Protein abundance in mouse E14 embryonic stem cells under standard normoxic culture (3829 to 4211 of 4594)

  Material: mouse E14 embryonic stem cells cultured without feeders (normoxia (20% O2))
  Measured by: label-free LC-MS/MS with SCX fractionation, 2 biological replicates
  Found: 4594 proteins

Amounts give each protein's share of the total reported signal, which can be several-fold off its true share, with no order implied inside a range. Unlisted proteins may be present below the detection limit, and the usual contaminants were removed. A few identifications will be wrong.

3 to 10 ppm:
  N-acetylglucosamine-6-phosphate deacetylase (Amdhd2)
  Anaphase-promoting complex subunit 2 (Anapc2)
  Bridging integrator 2 (Bin2)
  Protein aurora borealis (Bora)
  Carbonic anhydrase 4 (Ca4)
  Coiled-coil and C2 domain-containing protein 1A (Cc2d1a)
  Codanin-1 (Cdan1)
  Cdc42 effector protein 4 (Cdc42ep4)
  Cyclin-dependent kinase 17 (Cdk17)
  Centrosomal protein of 170 kDa (Cep170)
  Cilia- and flagella-associated protein 418 (Cfap418)
  Rab proteins geranylgeranyltransferase component A 1 (Chm)
  Charged multivesicular body protein 6 (Chmp6)
  Protein canopy homolog 4 (Cnpy4)
  COMM domain-containing protein 7 (Commd7)
  Coordinator of PRMT5 and differentiation stimulator (Coprs)
  Coronin-7 (Coro7)
  DENN domain-containing protein 4C (Dennd4c)
  Diacylglycerol kinase alpha (Dgka)
  Dead end protein homolog 1 (Dnd1)
  RNA/RNP complex-1-interacting phosphatase (Dusp11)
  Nondiscriminating glutamyl-tRNA synthetase EARS2, mitochondrial (Ears2)
  ER membrane protein complex subunit 3 (Emc3)
  Epsin-1 (Epn1/Epn3)
  GRIP and coiled-coil domain-containing protein 1 (Gcc1)
  Zinc finger protein GLI2 (Gli2)
  Glia maturation factor gamma (Gmfg)
  Glutathione S-transferase theta-3 (Gstt3)
  Tyrosine-protein kinase HCK (Hck)
  U3 small nucleolar ribonucleoprotein protein IMP4 (Imp4)
  Integrin alpha-V (Itgav)
  Small kinetochore-associated protein (Knstrn)
  Keratin, type I cytoskeletal 18 (Krt18)
  Protein lin-54 homolog (Lin54)
  Lysophosphatidylcholine acyltransferase 1 (Lpcat1)
  Leucine-rich repeat and calponin homology domain-containing protein 1 (Lrch1)
  rRNA N(6)-adenosine-methyltransferase METTL5 (Mettl5)
  5-formyltetrahydrofolate cyclo-ligase (Mthfs)
  E3 ubiquitin-protein ligase MYCBP2 (Mycbp2)
  Neuron navigator 1 (Nav1)
  Non-structural maintenance of chromosomes element 3 homolog (Nsmce3)
  N-terminal Xaa-Pro-Lys N-methyltransferase 1 (Ntmt1)
  PAN2-PAN3 deadenylation complex catalytic subunit Pan2 (Pan2)
  PDZ domain-containing protein 4 (Pdzd4)
  Proline and serine-rich protein 1 (Proser1)
  Ras-related protein Rap-2b (Rap2b)
  ATP-dependent DNA helicase Q5 (Recql5)
  Adapter Sh3bgrl (Sh3bgrl)
  Vacuolar-sorting protein SNF8 (Snf8)
  Transcriptional adapter 1 (Tada1)
  THAP domain-containing protein 11 (Thap11)
  Cytotoxic granule-associated RNA binding protein 1 (Tia1)
  Transmembrane 9 superfamily member 3 (Tm9sf3)
  Transmembrane emp24 domain-containing protein 5 (Tmed5)
  Ufm1-specific protease 2 (Ufsp2)
  Ubiquitin carboxyl-terminal hydrolase 24 (Usp24)
  Ubiquitin carboxyl-terminal hydrolase 45 (Usp45)
  Vacuolar protein sorting-associated protein 41 homolog (Vps41)
  Xaa-Pro aminopeptidase 3 (Xpnpep3)
  Exportin-6 (Xpo6)
  3'-5' RNA helicase YTHDC2 (Ythdc2)
  Zinc finger protein 280D (Znf280d)
  Zinc finger and SCAN domain-containing protein 26 (Zscan26)

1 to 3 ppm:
  UPF0538 protein C2orf76 homolog (3110009E18Rik)
  Iron-sulfur clusters transporter ABCB7, mitochondrial (Abcb7)
  Abl interactor 2 (Abi2)
  BRCA1-A complex subunit Abraxas 1 (Abraxas1)
  Acyl-CoA dehydrogenase family member 11 (Acad11)
  Medium-chain acyl-CoA ligase ACSF2, mitochondrial (Acsf2)
  Acetyl-coenzyme A synthetase, cytoplasmic (Acss2)
  Mitochondrial inner membrane m-AAA protease component AFG3L1 (Afg3l1)
  Agrin (Agrn)
  Ahnak2
  GTP:AMP phosphotransferase AK3, mitochondrial (Ak3)
  A-kinase anchor protein 9 (Akap9)
  Akirin-2 (Akirin2)
  1,5-anhydro-D-fructose reductase (Akr1e2)
  Aldehyde dehydrogenase family 16 member A1 (Aldh16a1)
  Alpha-ketoglutarate-dependent dioxygenase alkB homolog 3 (Alkbh3)
  Alpha-ketoglutarate-dependent dioxygenase alkB homolog 7, mitochondrial (Alkbh7)
  Alpha-methylacyl-CoA racemase (Amacr)
  Anaphase-promoting complex subunit 10 (Anapc10)
  Ankyrin-3 (Ank3)
  Ankyrin repeat domain-containing protein 11 (Ankrd11)
  Arfaptin-2 (Arfip2)
  ADP-ribosylation factor-related protein 1 (Arfrp1)
  Rho GTPase-activating protein 21 (Arhgap21)
  Rho GTPase-activating protein 8 (Arhgap8)
  Rho GDP-dissociation inhibitor 2 (Arhgdib)
  AT-rich interactive domain-containing protein 3B (Arid3b)
  AT-rich interactive domain-containing protein 4B (Arid4b)
  E3 ubiquitin-protein ligase ARIH2 (Arih2)
  ADP-ribosylation factor-like protein 1 (Arl1)
  Aryl hydrocarbon receptor nuclear translocator (Arnt)
  Arsenite methyltransferase (As3mt)
  ATPase family, AAA domain containing 2B (Atad2b)
  Autophagy protein 5 (Atg5)
  Polyamine-transporting ATPase 13A3 (Atp13a3)
  ATP synthase F(1) complex subunit delta, mitochondrial (Atp5f1d)
  V-type proton ATPase 116 kDa subunit a 1 (Atp6v0a1)
  Ataxin-7-like protein 3 (Atxn7l3)
  B-cell CLL/lymphoma 7 protein family member B (Bcl7b)
  BCLAF1 and THRAP3 family member 3 (Bclaf3)
  Flavin reductase (NADPH) (Blvrb)
  BLOC-1-related complex subunit 7 (Borcs7)
  Carbonic anhydrase 13 (Ca13)
  CDK2-associated and cullin domain-containing protein 1 (Cacul1)
  Cell adhesion molecule 1 (Cadm1)
  Calcium-binding and coiled-coil domain-containing protein 1 (Calcoco1)
  F-actin-uncapping protein LRRC16A (Carmil1)
  Peripheral plasma membrane protein CASK (Cask)
  Calpastatin (Cast)
  Coiled-coil domain-containing protein 22 (Ccdc22)
  Coiled-coil domain-containing protein 93 (Ccdc93)
  Hsp90 co-chaperone Cdc37-like 1 (Cdc37l1)
  Cell division control protein 6 homolog (Cdc6)
  Cell division cycle-associated 7-like protein (Cdca7l)
  Cyclin-dependent kinase 13 (Cdk13)
  Mitochondrial tRNA methylthiotransferase CDK5RAP1 (Cdk5rap1)
  Chromatin remodeling regulator CECR2 (Cecr2)
  Centromere protein S (Cenps)
  Centromere protein T (Cenpt)
  Centrosomal protein of 120 kDa (Cep120)
  Cilia- and flagella-associated protein 20 (Cfap20)
  MICOS complex subunit Mic25 (Chchd6)
  Chromodomain-helicase-DNA-binding protein 6 (Chd6)
  Serine/threonine-protein kinase Chk2 (Chek2)
  Charged multivesicular body protein 2b (Chmp2b)
  Corepressor interacting with RBPJ 1 (Cir1)
  CLK4-associating serine/arginine rich protein (Clasrp)
  Chloride channel protein 2 (Clcn2)
  Dual specificity protein kinase CLK1 (Clk1)
  Claspin (Clspn)
  Conserved oligomeric Golgi complex subunit 1 (Cog1)
  Conserved oligomeric Golgi complex subunit 6 (Cog6)
  E3 ubiquitin-protein ligase COP1 (Cop1)
  Death domain-containing protein CRADD (Cradd)
  Beta-gamma crystallin domain containing 3 (Crybg3)
  Casein kinase I isoform gamma-2 (Csnk1g2/Csnk1g3/Csnk1g1)
  C-terminal-binding protein 1 (Ctbp1)
  Cullin-4A (Cul4a)
  Triacylglycerol hydrolase DDHD2 (Ddhd2)
  ATP-dependent RNA helicase DDX4 (Ddx4)
  Probable ATP-dependent RNA helicase DHX35 (Dhx35)
  Rho GTPase-activating protein 7 (Dlc1)
  2-(3-amino-3-carboxypropyl)histidine synthase subunit 2 (Dph2)
  Developmental pluripotency-associated protein 3 (Dppa3)
  Sister chromatid cohesion protein DCC1 (DSCC1)
  D-aminoacyl-tRNA deacylase 2 (Dtd2)
  tRNA-dihydrouridine(20) synthase [NAD(P)+]-like (Dus2)
  ELL-associated factor 1 (Eaf1)
  Enoyl-CoA delta isomerase 2 (Eci2)
  EEF1A lysine methyltransferase 1 (Eef1akmt1)
  Engulfment and cell motility protein 2 (Elmo2)
  Elongator complex protein 5 (Elp5)
  Echinoderm microtubule-associated protein-like 2 (Eml2)
  Ephrin type-A receptor 4 (Epha4)
  Endoplasmic reticulum-Golgi intermediate compartment protein 3 (Ergic3)
  Erlin-1 (Erlin1)
  Endoplasmic reticulum metallopeptidase 1 (Ermp1)
  Extended synaptotagmin-1 (Esyt1)
  Ecotropic viral integration site 5 protein (Evi5)
  Exocyst complex component 7 (Exoc7)
  Nuclease EXOG, mitochondrial (Exog)
  Acyl-CoA 6-desaturase (Fads2)
  Protein FAM185A (Fam185a)
  FAST kinase domain-containing protein 2, mitochondrial (Fastkd2)
  F-box only protein 28 (Fbxo28)
  L-fucose kinase (Fcsk)
  Four and a half LIM domains protein 3 (Fhl3)
  Folliculin (Flcn)
  FERM domain-containing protein 8 (Frmd8)
  Lysosomal alpha-glucosidase (Gaa)
  Guanylate-binding protein 1 (Gbp1)
  ADP-ribosylation factor-binding protein GGA1 (Gga1)
  Geranylgeranyl pyrophosphate synthase (Ggps1)
  GRB10-interacting GYF protein 1 (Gigyf1)
  Glutaredoxin-2, mitochondrial (Glrx2)
  Dihydroxyacetone phosphate acyltransferase (Gnpat)
  Golgi-associated PDZ and coiled-coil motif-containing protein (Gopc)
  Golgi SNAP receptor complex member 1 (Gosr1)
  Glutathione S-transferase theta-2 (Gstt2)
  Translation factor Guf1, mitochondrial (Guf1)
  Histone H1t (H1-6)
  HAUS augmin-like complex subunit 2 (Haus2)
  HEAT repeat-containing protein 5B (Heatr5b)
  HEAT repeat-containing protein 6 (Heatr6)
  Adenosine 5'-monophosphoramidase HINT3 (Hint3)
  4-hydroxyphenylpyruvate dioxygenase-like protein (Hpdl)
  Heparan sulfate 2-O-sulfotransferase 1 (Hs2st1)
  Inhibitor of Bruton tyrosine kinase (Ibtk)
  Intraflagellar transport protein 20 homolog (Ift20)
  Intraflagellar transport protein 22 homolog (Ift22)
  INO80 complex subunit B (Ino80b)
  Inositol polyphosphate 1-phosphatase (Inpp1)
  Importin-13 (Ipo13)
  Ras GTPase-activating-like protein IQGAP2 (Iqgap2)
  Interferon regulatory factor 2-binding protein 2 (Irf2bp2)
  Iron-sulfur cluster assembly 1 homolog, mitochondrial (Isca1)
  IST1 homolog (Ist1)
  Junction-mediating and -regulatory protein (Jmy)
  Transcription factor JunD (Jund)
  Bifunctional peptidase and arginyl-hydroxylase JMJD5 (Kdm8)
  Kinesin-like protein KIF14 (Kif14)
  Kinesin-like protein KIF18A (Kif18a)
  Kinesin-like protein KIF18B (Kif18b)
  Kelch-like protein 13 (Klhl13)
  Kynurenine--oxoglutarate transaminase 3 (Kyat3)
  Ladinin-1 (Lad1)
  Ligand dependent nuclear receptor corepressor (Lcor)
  L-lactate dehydrogenase C chain (Ldhc)
  Low-density lipoprotein receptor (Ldlr)
  Galectin-related protein (Lgalsl)
  LIM domain transcription factor LMO4 (Lmo4)
  Serine/threonine-protein kinase LMTK2 (Lmtk2)
  Lipopolysaccharide-responsive and beige-like anchor protein (Lrba)
  Leucine-rich repeat-containing protein 34 (Lrrc34)
  Leucine-rich repeat flightless-interacting protein 2 (Lrrfip2)
  Core histone macro-H2A.2 (Macroh2a2)
  E3 ubiquitin-protein transferase MAEA (Maea)
  Mitogen-activated protein kinase kinase kinase 4 (Map3k4)
  MAP7 domain-containing protein 1 (Map7d1)
  Mediator of RNA polymerase II transcription subunit 22 (Med22)
  Mediator of RNA polymerase II transcription subunit 24 (Med24)
  Histidine protein methyltransferase 1 homolog (Mettl18)
  tRNA N(3)-cytidine methyltransferase METTL2 (Mettl2)
  Methyltransferase like 27 (Mettl27)
  Multiple inositol polyphosphate phosphatase 1 (Minpp1)
  Mitochondrial intermediate peptidase (Mipep)
  Myeloid leukemia factor 2 (Mlf2)
  Protein MMS22-like (Mms22l)
  MOB-like protein phocein (Mob4)
  Molybdopterin synthase sulfur carrier subunit (Mocs2)
  Mannosyl-oligosaccharide glucosidase (Mogs)
  Protein MON2 homolog (Mon2)
  Mitochondrial ribosome-associated GTPase 1 (Mtg1)
  Phosphatidylinositol-3,5-bisphosphate 3-phosphatase MTMR3 (Mtmr3)
  Myeloid differentiation primary response protein MyD88 (Myd88)
  Unconventional myosin-XVIIIa (Myo18a)
  Unconventional myosin-XIX (Myo19)
  N-alpha-acetyltransferase 30 (Naa30)
  SOSS complex subunit B2 (Nabp1)
  Nibrin (Nbn)
  Neural cell adhesion molecule 1 (Ncam1)
  Condensin-2 complex subunit G2 (Ncapg2)
  Nuclear receptor coactivator 4 (Ncoa4)
  Nuclear receptor corepressor 2 (Ncor2)
  Nicastrin (Ncstn)
  Protein NDRG1 (Ndrg1)
  NADH dehydrogenase [ubiquinone] 1 alpha subcomplex subunit 13 (Ndufa13)
  NADH dehydrogenase [ubiquinone] 1 alpha subcomplex subunit 9, mitochondrial (Ndufa9)
  NADH dehydrogenase [ubiquinone] 1 beta subcomplex subunit 3 (Ndufb3)
  Protein NEDD1 (Nedd1)
  Neudesin (Nenf)
  Transcriptional repressor NF-X1 (Nfx1)
  Nuclear transcription factor, X-box binding-like 1 (Nfxl1)
  Nuclear transcription factor Y subunit alpha (Nfya)
  Neuroguidin (Ngdn)
  Kinetochore-associated protein NSL1 homolog (Nsl1)
  Non-structural maintenance of chromosomes element 1 homolog (Nsmce1)
  tRNA (cytosine(72)-C(5))-methyltransferase NSUN6 (Nsun6)
  Oxidized purine nucleoside triphosphate hydrolase (Nudt1)
  Olfactory receptor (Olfr1122)
  Oxysterol-binding protein-related protein 1 (Osbpl1a)
  Prolyl 3-hydroxylase 1 (P3h1)
  Paralemmin-1 (Palm)
  PAN2-PAN3 deadenylation complex subunit Pan3 (Pan3)
  4'-phosphopantetheine phosphatase (Pank4)
  Propionyl-CoA carboxylase beta chain, mitochondrial (Pccb)
  Prenylcysteine oxidase 1 (Pcyox1)
  Phosducin-like protein (Pdcl)
  Protein disulfide-isomerase A5 (Pdia5)
  Peroxisomal ATPase PEX1 (Pex1)
  Pyroglutamyl-peptidase 1 (Pgpep1)
  Pyridoxal phosphate phosphatase PHOSPHO2 (Phospho2)
  Type 2 phosphatidylinositol 4,5-bisphosphate 4-phosphatase (Pip4p2/Pip4p1)
  Phosphatidylinositol 4-phosphate 5-kinase type-1 gamma (Pip5k1c)
  1-phosphatidylinositol 4,5-bisphosphate phosphodiesterase delta-1 (Plcd1)
  Mismatch repair endonuclease PMS2 (Pms2)
  Podocalyxin (Podxl)
  Serine/threonine-protein phosphatase 2A 56 kDa regulatory subunit gamma isoform (Ppp2r5c)
  Protein kinase C delta type (Prkcd)
  Proline/serine-rich coiled-coil protein 1 (Psrc1)
  Pentatricopeptide repeat-containing protein 2, mitochondrial (Ptcd2)
  Uncharacterized protein C3orf38 homolog (Q3TTL0)
  Uncharacterized protein CXorf38 homolog (Q8C5K5)
  UPF0415 protein C7orf25 homolog (Q91WD4)
  Coiled-coil domain-containing protein R3HCC1L (R3hcc1l)
  DNA repair protein RAD51 homolog 1 (Rad51)
  Retinoic acid early-inducible protein 1-alpha (Raet1a/Raet1b)
  Ras-related protein Ral-B (Ralb)
  RNA-binding motif, single-stranded-interacting protein 2 (Rbms2)
  ATP-dependent DNA helicase Q1 (Recql)
  Rho-related GTP-binding protein RhoG (Rhog)
  Rapamycin-insensitive companion of mTOR (Rictor)
  Antiviral innate immune response receptor RIG-I (Rigi)
  Ribonuclease T2-B (Rnaset2b/Rnaset2a)
  E3 ubiquitin-protein ligase RNF14 (Rnf14)
  RING finger protein 17 (Rnf17)
  Ribose-5-phosphate isomerase (Rpia)
  Large ribosomal subunit protein eL29 (Rpl29)
  Ribosomal protein S6 kinase alpha-6 (Rps6ka6)
  Ribosomal RNA processing protein 36 homolog (Rrp36)
  Saccharopine dehydrogenase-like oxidoreductase (Sccpdh)
  Stromal cell-derived factor 2 (Sdf2)
  Selenocysteine insertion sequence-binding protein 2 (Secisbp2)
  Sentrin-specific protease 6 (Senp6)
  Septin-6 (Septin6)
  R86 (Serpinb9b)
  Histone-lysine N-methyltransferase SETD2 (Setd2)
  Histone-lysine N-methyltransferase SETD5 (Setd5)
  SH3 domain-containing protein 19 (Sh3d19)
  Endophilin-B2 (Sh3glb2)
  Homeobox protein SIX4 (Six4)
  Histone RNA hairpin-binding protein (Slbp)
  Mitochondrial glutamate carrier 1 (Slc25a22)
  Stromal membrane-associated protein 2 (Smap2)
  Nonsense-mediated mRNA decay factor SMG5 (Smg5)
  N-lysine methyltransferase SMYD2 (Smyd2)
  Sorting nexin-8 (Snx8)
  Sorbin and SH3 domain-containing protein 1 (Sorbs1)
  Transcription factor Sp2 (Sp2)
  Signal peptidase complex subunit 2 (Spcs2)
  Spindlin interactor and repressor of chromatin-binding protein (Spindoc)
  Spectrin beta chain (Sptbn2)
  Squalene monooxygenase (Sqle)
  StAR-related lipid transfer protein 5 (Stard5)
  Serine/threonine-protein kinase 3 (Stk3)
  Syntaxin-8 (Stx8)
  Transcription factor SPT20 homolog (Supt20h)
  Histone-lysine N-methyltransferase SUV39H2 (Suv39h2)
  Synapse-associated protein 1 (Syap1)
  Synergin gamma (Synrg)
  SUZ RNA-binding domain-containing (Szrd1)
  TATA box-binding protein-associated factor RNA polymerase I subunit B (Taf1b)
  Transcription initiation factor TFIID subunit 4B (Taf4b)
  TAF5-like RNA polymerase II p300/CBP-associated factor-associated factor 65 kDa subunit 5L (Taf5l)
  TAF6-like RNA polymerase II p300/CBP-associated factor-associated factor 65 kDa subunit 6L (Taf6l)
  Serine/threonine-protein kinase TAO2 (Taok2)
  Tax1-binding protein 1 homolog (Tax1bp1)
  TBC1 domain family member 23 (Tbc1d23)
  Putative ATP-dependent RNA helicase TDRD12 (Tdrd12)
  Terminal nucleotidyltransferase 4B (Tent4b)
  Testin (Tes)
  Trans-Golgi network integral membrane protein 1 (Tgoln1/Tgoln2)
  Serine/threonine-protein kinase tousled-like 1 (Tlk1)
  Transmembrane emp24 domain-containing protein 7 (Tmed7)
  Transmembrane protein 230 (Tmem230)
  TNFAIP3-interacting protein 1 (Tnip1)
  Trinucleotide repeat-containing gene 6C protein (Tnrc6c)
  E3 ubiquitin-protein ligase Topors (Topors)
  Torsin-1A (Tor1a)
  Trafficking protein particle complex subunit 12 (Trappc12)
  Trafficking protein particle complex subunit 6B (Trappc6b)
  Tetratricopeptide repeat domain 13 (Ttc13)
  Transcription termination factor 1 (Ttf1)
  Tubulin alpha-3 chain (Tuba3a)
  Gamma-tubulin complex component 3 (Tubgcp3)
  UDP-N-acetylhexosamine pyrophosphorylase (Uap1)
  Ubiquitin-conjugating enzyme E2 T (Ube2t)
  Protein unc-119 homolog B (Unc119b)
  Ubiquinol-cytochrome c reductase complex assembly factor 1 (Uqcc1)
  Ubiquitin-related modifier 1 (Urm1)
  U6 snRNA phosphodiesterase 1 (Usb1)
  Ubiquitin carboxyl-terminal hydrolase 37 (Usp37)
  Ubiquitin carboxyl-terminal hydrolase 38 (Usp38)
  Vesicle-associated membrane protein 7 (Vamp7)
  Vacuolar ATPase assembly protein VMA12 (Vma12)
  Vacuolar protein-sorting-associated protein 25 (Vps25)
  VPS35 endosomal protein-sorting factor-like (Vps35l)
  Vacuolar protein sorting-associated protein 37A (Vps37a)
  Vacuolar protein sorting-associated protein 4A (Vps4a)
  Serine/threonine-protein kinase VRK2 (Vrk2)
  WD repeat-containing protein 35 (Wdr35)
  WD repeat-containing protein 47 (Wdr47)
  WAS/WASL-interacting protein family member 2 (Wipf2)
  DNA repair protein XRCC4 (Xrcc4)
  Zinc finger CCCH domain-containing protein 13 (Zc3h13)
  Zinc finger CCHC domain-containing protein 9 (Zcchc9)
  Palmitoyltransferase ZDHHC13 (Zdhhc13)
  Zinc finger protein 960 (Zfp960)
  Zinc finger MIZ domain-containing protein 2 (Zmiz2)
  Zinc finger HIT domain-containing protein 3 (Znhit3)